## At5g35180 ENHANCED DISEASE RESISTANCE protein (DUF1336) in Arabidopsis thaliana [AT5G35180]

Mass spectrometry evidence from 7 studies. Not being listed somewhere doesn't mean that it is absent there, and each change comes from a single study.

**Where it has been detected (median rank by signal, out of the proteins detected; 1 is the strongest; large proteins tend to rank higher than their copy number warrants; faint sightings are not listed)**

• embryo	rank 79 of 1900 (1 study)
• root	rank 2300 of 5700 (2 studies, 1700 to 2800)
• mature pollen	rank 2300 of 3700 (1 study)
• shoot	rank 2900 of 5000 (2 studies, 2200 to 3500)
• whole plant	rank 3800 of 7500 (2 studies, 3100 to 4600)

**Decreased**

• Arabidopsis thaliana Col-0 plants; nitrogen starvation vs control with nitrogen: 2.1-fold (n=4)
• Arabidopsis thaliana plants; nitrogen starvation vs control with nitrogen, in atg7 knockout: 8.7-fold (n=4)
• Arabidopsis thaliana plants; nitrogen starvation vs control with nitrogen, in atg8 nine-gene mutant: 4.4-fold (n=4)